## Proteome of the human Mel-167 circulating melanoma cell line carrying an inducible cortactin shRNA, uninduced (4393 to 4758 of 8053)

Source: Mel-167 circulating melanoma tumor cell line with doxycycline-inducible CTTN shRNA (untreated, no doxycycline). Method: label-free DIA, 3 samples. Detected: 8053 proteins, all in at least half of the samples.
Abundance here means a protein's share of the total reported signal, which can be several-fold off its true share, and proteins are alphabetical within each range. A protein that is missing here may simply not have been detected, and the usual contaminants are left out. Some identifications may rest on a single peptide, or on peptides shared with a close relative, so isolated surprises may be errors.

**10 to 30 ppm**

| Symbol | Name |
| --- | --- |
| AACS | Acetoacetyl-CoA synthetase |
| ABT1 | Activator of basal transcription 1 |
| ACAA2 | 3-ketoacyl-CoA thiolase, mitochondrial |
| ACCS | 1-aminocyclopropane-1-carboxylate synthase-like protein 1 |
| ACSS3 | Acyl-CoA synthetase short-chain family member 3, mitochondrial |
| ACYP2 | Acylphosphatase-2 |
| ADAM17 | Disintegrin and metalloproteinase domain-containing protein 17 |
| ADPGK | ADP-dependent glucokinase |
| AFAP1L1 | Actin filament-associated protein 1-like 1 |
| AGO3 | Protein argonaute-3 |
| AGPAT3 | 1-acyl-sn-glycerol-3-phosphate acyltransferase gamma |
| AHR | Aryl hydrocarbon receptor |
| AK6 | Adenylate kinase isoenzyme 6 |
| AKT3 | RAC-gamma serine/threonine-protein kinase |
| ALG10 | Dol-P-Glc:Glc(2)Man(9)GlcNAc(2)-PP-Dol alpha-1,2-glucosyltransferase |
| ALG14 | UDP-N-acetylglucosamine transferase subunit ALG14 |
| ALKBH3 | Alpha-ketoglutarate-dependent dioxygenase alkB homolog 3 |
| AMD1 | S-adenosylmethionine decarboxylase proenzyme |
| ANKLE2 | Ankyrin repeat and LEM domain-containing protein 2 |
| ANKRD54 | Ankyrin repeat domain-containing protein 54 |
| ANO10 | Anoctamin-10 |
| AP1S1 | AP-1 complex subunit sigma-1A |
| APBA1/APBA2 | Amyloid-beta A4 precursor protein-binding family A member 1 |
| ARAP3 | Arf-GAP with Rho-GAP domain, ANK repeat and PH domain-containing protein 3 |
| ARHGAP5 | Rho GTPase-activating protein 5 |
| ARIH2 | E3 ubiquitin-protein ligase ARIH2 |
| ASAP1 | Arf-GAP with SH3 domain, ANK repeat and PH domain-containing protein 1 |
| ASAP2 | Arf-GAP with SH3 domain, ANK repeat and PH domain-containing protein 2 |
| ASF1B | Histone chaperone ASF1B |
| ASXL2 | Putative Polycomb group protein ASXL2 |
| ATG13 | Autophagy-related protein 13 |
| ATP1B1 | Sodium/potassium-transporting ATPase subunit beta-1 |
| ATP7A | Copper-transporting ATPase 1 |
| AURKA | Aurora kinase A |
| AURKB | Aurora kinase B |
| B4GALT1 | Beta-1,4-galactosyltransferase 1 |
| BAALC | Brain and acute leukemia cytoplasmic protein |
| BAG1 | BAG family molecular chaperone regulator 1 |
| BAG5 | BAG family molecular chaperone regulator 5 |
| BANP | Protein BANP |
| BAP1 | Ubiquitin carboxyl-terminal hydrolase BAP1 |
| BCL2L1 | Bcl-2-like protein 1 |
| BCL9 | B-cell CLL/lymphoma 9 protein |
| BMPR2 | Bone morphogenetic protein receptor type-2 |
| BRAP | BRCA1-associated protein |
| BTN3A3 | Butyrophilin subfamily 3 member A3 |
| C1GALT1 | Glycoprotein-N-acetylgalactosamine 3-beta-galactosyltransferase 1 |
| C1orf198 | Uncharacterized protein C1orf198 |
| CA8 | Carbonic anhydrase-related protein |
| CAAP1 | Caspase activity and apoptosis inhibitor 1 |
| CBLL1 | E3 ubiquitin-protein ligase Hakai |
| CC2D1B | Coiled-coil and C2 domain-containing protein 1B |
| CCDC90B | Coiled-coil domain-containing protein 90B, mitochondrial |
| CCNC | Cyclin-C |
| CCNK | Cyclin-K |
| CDK13 | Cyclin-dependent kinase 13 |
| CENPB | Major centromere autoantigen B |
| CEP43 | Centrosomal protein 43 |
| CERS1 | Ceramide synthase 1 |
| CHCHD5 | Coiled-coil-helix-coiled-coil-helix domain-containing protein 5 |
| CHD9 | Chromodomain-helicase-DNA-binding protein 9 |
| CHMP7 | Charged multivesicular body protein 7 |
| CHN2 | Beta-chimaerin |
| CHST11 | Carbohydrate sulfotransferase 11 |
| CKB | Creatine kinase B-type |
| CLCC1 | Chloride channel CLIC-like protein 1 |
| CLCN2 | Chloride channel protein 2 |
| CMIP | C-Maf-inducing protein |
| CMSS1 | Protein CMSS1 |
| COL4A2 | Collagen alpha-2(IV) chain |
| COPS5 | COP9 signalosome complex subunit 5 |
| COPS6 | COP9 signalosome complex subunit 6 |
| COPS7B | COP9 signalosome complex subunit 7b |
| CSTF2T | Cleavage stimulation factor subunit 2 tau variant |
| CTDSPL | CTD small phosphatase-like protein |
| CTIF | CBP80/20-dependent translation initiation factor |
| CTSC | Dipeptidyl peptidase 1 |
| CYB5D2 | Neuferricin |
| DAB2IP | Disabled homolog 2-interacting protein |
| DAPK1 | Death-associated protein kinase 1 |
| DAPK3 | Death-associated protein kinase 3 |
| DCP1A | mRNA-decapping enzyme 1A |
| DDA1 | DET1- and DDB1-associated protein 1 |
| DDHD2 | Triacylglycerol hydrolase DDHD2 |
| DDX59 | Probable ATP-dependent RNA helicase DDX59 |
| DERPC | Decreased expression in renal and prostate cancer protein |
| DHX34 | Probable ATP-dependent RNA helicase DHX34 |
| DHX35 | Probable ATP-dependent RNA helicase DHX35 |
| DNTTIP1 | Deoxynucleotidyltransferase terminal-interacting protein 1 |
| DUSP4 | Dual specificity protein phosphatase 4 |
| DVL3 | Segment polarity protein dishevelled homolog DVL-3 |
| EIF1AD | Probable RNA-binding protein EIF1AD |
| EOGT | EGF domain-specific O-linked N-acetylglucosamine transferase |
| EPN2 | Epsin-2 |
| ERCC5 | DNA excision repair protein ERCC-5 |
| ERICH1 | Glutamate-rich protein 1 |
| EZH2 | Histone-lysine N-methyltransferase EZH2 |
| FAM133B/FAM133A | Protein FAM133B |
| FAM177A1 | Protein FAM177A1 |
| FARP1 | FERM, ARHGEF and pleckstrin domain-containing protein 1 |
| FASTKD3 | FAST kinase domain-containing protein 3, mitochondrial |
| FBXL8 | F-box/LRR-repeat protein 8 |
| FBXO3 | F-box only protein 3 |
| FBXW11 | F-box/WD repeat-containing protein 11 |
| FN3KRP | Ketosamine-3-kinase |
| FPGS | Folylpolyglutamate synthase, mitochondrial |
| FUCA2 | Plasma alpha-L-fucosidase |
| FXYD1 | Phospholemman |
| FXYD3 | FXYD domain-containing ion transport regulator 3 |
| GAB1 | GRB2-associated-binding protein 1 |
| GALNT7 | N-acetylgalactosaminyltransferase 7 |
| GATB | Glutamyl-tRNA(Gln) amidotransferase subunit B, mitochondrial |
| GGNBP2 | Gametogenetin-binding protein 2 |
| GGT7 | Glutathione hydrolase 7 |
| GINS3 | DNA replication complex GINS protein PSF3 |
| GLTP | Glycolipid transfer protein |
| GMFB | Glia maturation factor beta |
| GNB1L | Guanine nucleotide-binding protein subunit beta-like protein 1 |
| GPATCH2 | G patch domain-containing protein 2 |
| GPN2 | GPN-loop GTPase 2 |
| GSDME | Gasdermin-E |
| GTPBP1 | GTP-binding protein 1 |
| GTPBP2 | GTP-binding protein 2 |
| GUSB | Beta-glucuronidase |
| HDAC10 | Polyamine deacetylase HDAC10 |
| HDAC6 | Protein deacetylase HDAC6 |
| HDHD3 | Haloacid dehalogenase-like hydrolase domain-containing protein 3 |
| HECTD4 | Probable E3 ubiquitin-protein ligase HECTD4 |
| HELZ2 | 3'-5' exoribonuclease HELZ2 |
| HMGN5 | High mobility group nucleosome-binding domain-containing protein 5 |
| HMMR | Hyaluronan mediated motility receptor |
| HS2ST1 | Heparan sulfate 2-O-sulfotransferase 1 |
| IFRD2 | Interferon-related developmental regulator 2 |
| IFT52 | Intraflagellar transport protein 52 homolog |
| IGFALS | Insulin-like growth factor-binding protein complex acid labile subunit |
| ILRUN | Protein ILRUN |
| IMPA2 | Inositol monophosphatase 2 |
| INTS6 | Integrator complex subunit 6 |
| IPO13 | Importin-13 |
| IRF4 | Interferon regulatory factor 4 |
| ITCH | E3 ubiquitin-protein ligase Itchy homolog |
| ITFG2 | KICSTOR complex protein ITFG2 |
| JAK1 | Tyrosine-protein kinase JAK1 |
| JTB | Protein JTB |
| KANK2 | KN motif and ankyrin repeat domain-containing protein 2 |
| KBTBD11 | Kelch repeat and BTB domain-containing protein 11 |
| KDM2A | Lysine-specific demethylase 2A |
| KDM5A/KDM5D/KDM5B | Lysine-specific demethylase 5A |
| KIF15 | Kinesin-like protein KIF15 |
| KIF1B | Kinesin-like protein KIF1B |
| KIF21A | Kinesin-like protein KIF21A |
| KIF3B | Kinesin-like protein KIF3B |
| KIFC3 | Kinesin-like protein KIFC3 |
| KLHL11 | Kelch-like protein 11 |
| KLHL36 | Kelch-like protein 36 |
| KTI12 | Protein KTI12 homolog |
| LACTB | Serine beta-lactamase-like protein LACTB, mitochondrial |
| LAMA4 | Laminin subunit alpha-4 |
| LEF1 | Lymphoid enhancer-binding factor 1 |
| LEO1 | RNA polymerase-associated protein LEO1 |
| LEPROT | Leptin receptor gene-related protein |
| LMCD1 | LIM and cysteine-rich domains protein 1 |
| LMF2 | Lipase maturation factor 2 |
| LRRC8A/LRRC8C | Volume-regulated anion channel subunit LRRC8A |
| LYSMD1 | LysM and putative peptidoglycan-binding domain-containing protein 1 |
| MAN2A1 | Alpha-mannosidase 2 |
| MAP1A | Microtubule-associated protein 1A |
| MAPKAPK2 | MAP kinase-activated protein kinase 2 |
| MAPT | Microtubule-associated protein tau |
| MED21 | Mediator of RNA polymerase II transcription subunit 21 |
| MED27 | Mediator of RNA polymerase II transcription subunit 27 |
| MED30 | Mediator of RNA polymerase II transcription subunit 30 |
| MEF2A/MEF2C/MEF2D | Myocyte-specific enhancer factor 2A |
| MGME1 | Mitochondrial genome maintenance exonuclease 1 |
| MIB1 | E3 ubiquitin-protein ligase MIB1 |
| MKLN1 | Muskelin |
| MLST8 | Target of rapamycin complex subunit LST8 |
| MOB2 | MOB kinase activator 2 |
| MRPL10 | Large ribosomal subunit protein uL10m |
| MRPL42 | Large ribosomal subunit protein mL42 |
| MRPS16 | Small ribosomal subunit protein bS16m |
| MRPS5 | Small ribosomal subunit protein uS5m |
| MRRF | Ribosome-recycling factor, mitochondrial |
| MSI2 | RNA-binding protein Musashi homolog 2 |
| MT-ND1 | NADH-ubiquinone oxidoreductase chain 1 |
| MTG1 | Mitochondrial ribosome-associated GTPase 1 |
| MZT2B | Mitotic-spindle organizing protein 2B |
| NADK | NAD kinase |
| NARF | Nuclear prelamin A recognition factor |
| NAXD | ATP-dependent (S)-NAD(P)H-hydrate dehydratase |
| NBAS | NBAS subunit of NRZ tethering complex |
| NCAPG2 | Condensin-2 complex subunit G2 |
| NCOA1 | Nuclear receptor coactivator 1 |
| NDC80 | Kinetochore protein NDC80 homolog |
| NDST1 | Bifunctional heparan sulfate N-deacetylase/N-sulfotransferase 1 |
| NEPRO | Nucleolus and neural progenitor protein |
| NFATC1 | Nuclear factor of activated T-cells, cytoplasmic 1 |
| NIN/RRBP1 | Ninein |
| NLRX1 | NLR family member X1 |
| NME6 | Nucleoside diphosphate kinase 6 |
| NMNAT1 | Nicotinamide/nicotinic acid mononucleotide adenylyltransferase 1 |
| NOL3 | Nucleolar protein 3 |
| NOTCH2 | Neurogenic locus notch homolog protein 2 |
| NR2F2 | COUP transcription factor 2 |
| NSD3 | Histone-lysine N-methyltransferase NSD3 |
| NSUN4 | 5-cytosine rRNA methyltransferase NSUN4 |
| NSUN6 | tRNA (cytosine(72)-C(5))-methyltransferase NSUN6 |
| NT5C3B | 7-methylguanosine phosphate-specific 5'-nucleotidase |
| NT5DC2 | 5'-nucleotidase domain-containing protein 2 |
| NUFIP1 | FMR1-interacting protein NUFIP1 |
| NUMBL | Numb-like protein |
| OGDHL | 2-oxoglutarate dehydrogenase-like, mitochondrial |
| ORC4 | Origin recognition complex subunit 4 |
| P2RX7 | P2X purinoceptor 7 |
| PAFAH1B3 | Platelet-activating factor acetylhydrolase IB subunit alpha1 |
| PAFAH2 | Platelet-activating factor acetylhydrolase 2, cytoplasmic |
| PARG | Poly(ADP-ribose) glycohydrolase |
| PCGF1 | Polycomb group RING finger protein 1 |
| PCNT | Pericentrin |
| PDCD2L | Programmed cell death protein 2-like |
| PDCL3 | Phosducin-like protein 3 |
| PDSS1 | All trans-polyprenyl-diphosphate synthase PDSS1 |
| PITHD1 | PITH domain-containing protein 1 |
| PJA2 | E3 ubiquitin-protein ligase Praja-2 |
| PKN2 | Serine/threonine-protein kinase N2 |
| PLEKHA2 | Pleckstrin homology domain-containing family A member 2 |
| POLR1F | DNA-directed RNA polymerase I subunit RPA43 |
| POM121C/POM121 | Nuclear envelope pore membrane protein POM 121C |
| POMGNT1 | Protein O-linked-mannose beta-1,2-N-acetylglucosaminyltransferase 1 |
| POMK | Protein O-mannose kinase |
| PPM1H | Protein phosphatase 1H |
| PPP1R18 | Phostensin |
| PPP2R3A | Serine/threonine-protein phosphatase 2A regulatory subunit B'' subunit alpha |
| PPP6C | Serine/threonine-protein phosphatase 6 catalytic subunit |
| PRRC2B | Protein PRRC2B |
| PTPMT1 | Phosphatidylglycerophosphatase and protein-tyrosine phosphatase 1 |
| PXN | Paxillin |
| Q6ZSR9 | Uncharacterized protein FLJ45252 |
| RAB8A | Ras-related protein Rab-8A |
| RAI1 | Retinoic acid-induced protein 1 |
| RAP2B | Ras-related protein Rap-2b |
| RBPMS | RNA-binding protein with multiple splicing |
| RBSN | Rabenosyn-5 |
| RFWD3 | E3 ubiquitin-protein ligase RFWD3 |
| RINT1 | RAD50-interacting protein 1 |
| RIOK1 | Serine/threonine-protein kinase RIO1 |
| RIPK1 | Receptor-interacting serine/threonine-protein kinase 1 |
| RMDN3 | Regulator of microtubule dynamics protein 3 |
| RMND5A | E3 ubiquitin-protein transferase RMND5A |
| RNF25 | E3 ubiquitin-protein ligase RNF25 |
| RNF4 | E3 ubiquitin-protein ligase RNF4 |
| ROCK1 | Rho-associated protein kinase 1 |
| RPL26/RPL26L1 | Large ribosomal subunit protein uL24 |
| RPL34 | Large ribosomal subunit protein eL34 |
| RPP14 | Ribonuclease P protein subunit p14 |
| RPS29 | Small ribosomal subunit protein uS14 |
| RPS6KA5 | Ribosomal protein S6 kinase alpha-5 |
| RTL8C/RTL8A | Retrotransposon Gag-like protein 8C |
| SAMD9 | Sterile alpha motif domain-containing protein 9 |
| SAT2 | Thialysine N-epsilon-acetyltransferase |
| SATB1/SATB2 | DNA-binding protein SATB1 |
| SCAF4/SCAF8 | SR-related and CTD-associated factor 4 |
| SCPEP1 | Retinoid-inducible serine carboxypeptidase |
| SCYL3 | Protein-associating with the carboxyl-terminal domain of ezrin |
| SENP1 | Sentrin-specific protease 1 |
| SENP5 | Sentrin-specific protease 5 |
| SEPTIN5 | Septin-5 |
| SERINC1 | Serine incorporator 1 |
| SETX | Probable helicase senataxin |
| SH3BP1 | SH3 domain-binding protein 1 |
| SIRT3 | NAD-dependent protein deacetylase sirtuin-3, mitochondrial |
| SKA3 | Spindle and kinetochore-associated protein 3 |
| SLC12A9 | Solute carrier family 12 member 9 |
| SLC16A1 | Monocarboxylate transporter 1 |
| SLC20A1 | Sodium-dependent phosphate transporter 1 |
| SLC25A35 | Solute carrier family 25 member 35 |
| SLC25A36/SLC25A33 | Solute carrier family 25 member 36 |
| SLC30A1 | Proton-coupled zinc antiporter SLC30A1 |
| SLC30A6 | Zinc transporter 6 |
| SLC38A10 | Solute carrier family 38 member 10 |
| SLC39A14 | Metal cation symporter ZIP14 |
| SLC49A4 | Solute carrier family 49 member 4 |
| SLC5A6 | Sodium-dependent multivitamin transporter |
| SLC7A5 | Large neutral amino acids transporter small subunit 1 |
| SMAP1 | Stromal membrane-associated protein 1 |
| SMIM12 | Small integral membrane protein 12 |
| SMYD3 | Histone-lysine N-methyltransferase SMYD3 |
| SNX10 | Sorting nexin-10 |
| SORT1 | Sortilin |
| SOX13 | Transcription factor SOX-13 |
| SPAG5 | Sperm-associated antigen 5 |
| SPRED2 | Sprouty-related, EVH1 domain-containing protein 2 |
| SRC | Proto-oncogene tyrosine-protein kinase Src |
| ST3GAL2 | CMP-N-acetylneuraminate-beta-galactosamide-alpha-2,3-sialyltransferase 2 |
| STEEP1 | STING ER exit protein |
| STK11 | Serine/threonine-protein kinase STK11 |
| STK39 | STE20/SPS1-related proline-alanine-rich protein kinase |
| STON1 | Stonin-1 |
| SUOX | Sulfite oxidase, mitochondrial |
| SYNRG | Synergin gamma |
| SZT2 | KICSTOR complex protein SZT2 |
| TAF15 | TATA-binding protein-associated factor 2N |
| TAF4 | Transcription initiation factor TFIID subunit 4 |
| TAX1BP1 | Tax1-binding protein 1 |
| TBC1D22A | TBC1 domain family member 22A |
| TBC1D23 | TBC1 domain family member 23 |
| TBPL1 | TATA box-binding protein-like 1 |
| TCF20 | Transcription factor 20 |
| TCP11L1 | T-complex protein 11-like protein 1 |
| TDG | G/T mismatch-specific thymine DNA glycosylase |
| TDRD3 | Tudor domain-containing protein 3 |
| TEAD1 | Transcriptional enhancer factor TEF-1 |
| TEFM | Transcription elongation factor, mitochondrial |
| TEX30 | Testis-expressed protein 30 |
| TFAP2A | Transcription factor AP-2-alpha |
| TIAM1 | Rho guanine nucleotide exchange factor TIAM1 |
| TLE5 | TLE family member 5 |
| TMED3 | Transmembrane emp24 domain-containing protein 3 |
| TMEM126B | Complex I assembly factor TMEM126B, mitochondrial |
| TMEM131 | Transmembrane protein 131 |
| TMEM175 | Endosomal/lysosomal proton channel TMEM175 |
| TMEM65 | Transmembrane protein 65 |
| TMLHE | Trimethyllysine dioxygenase, mitochondrial |
| TNK2 | Activated CDC42 kinase 1 |
| TOM1 | Target of Myb1 membrane trafficking protein |
| TP53BP2 | Apoptosis-stimulating of p53 protein 2 |
| TRAM2 | Translocating chain-associated membrane protein 2 |
| TRAPPC10 | Trafficking protein particle complex subunit 10 |
| TSC22D1 | TSC22 domain family protein 1 |
| TSPYL2 | Testis-specific Y-encoded-like protein 2 |
| TTC13 | Tetratricopeptide repeat protein 13 |
| TTC21A | Tetratricopeptide repeat protein 21A |
| TTC21B | Tetratricopeptide repeat protein 21B |
| TTC9C | Tetratricopeptide repeat protein 9C |
| TTI2 | TELO2-interacting protein 2 |
| TUBGCP5 | Gamma-tubulin complex component 5 |
| TYMP | Thymidine phosphorylase |
| UBAP2 | Ubiquitin-associated protein 2 |
| UBE2E2 | Ubiquitin-conjugating enzyme E2 E2 |
| UBE4B | Ubiquitin conjugation factor E4 B |
| UIMC1 | BRCA1-A complex subunit RAP80 |
| UTP11 | Probable U3 small nucleolar RNA-associated protein 11 |
| UTP25 | U3 small nucleolar RNA-associated protein 25 homolog |
| VMA12 | Vacuolar ATPase assembly protein VMA12 |
| VPS29 | Vacuolar protein sorting-associated protein 29 |
| VPS33B | Vacuolar protein sorting-associated protein 33B |
| VPS37B | Vacuolar protein sorting-associated protein 37B |
| VPS41 | Vacuolar protein sorting-associated protein 41 homolog |
| WDHD1 | WD repeat and HMG-box DNA-binding protein 1 |
| WDR24 | GATOR2 complex protein WDR24 |
| WDR37 | WD repeat-containing protein 37 |
| WDR41 | WD repeat-containing protein 41 |
| WDR48 | WD repeat-containing protein 48 |
| WDTC1 | WD and tetratricopeptide repeats protein 1 |
| XRCC4 | DNA repair protein XRCC4 |
| YIPF6 | Protein YIPF6 |
| YPEL5 | Protein yippee-like 5 |
| ZBED1 | E3 SUMO-protein ligase ZBED1 |
| ZBTB7B | Zinc finger and BTB domain-containing protein 7B |
| ZNF143 | Zinc finger protein 143 |
| ZNF592 | Zinc finger protein 592 |
| ZNF609 | Zinc finger protein 609 |
| ZNF618 | Zinc finger protein 618 |
| ZNF865 | Zinc finger protein 865 |
| ZSWIM8 | Zinc finger SWIM domain-containing protein 8 |
| ZW10 | Centromere/kinetochore protein zw10 homolog |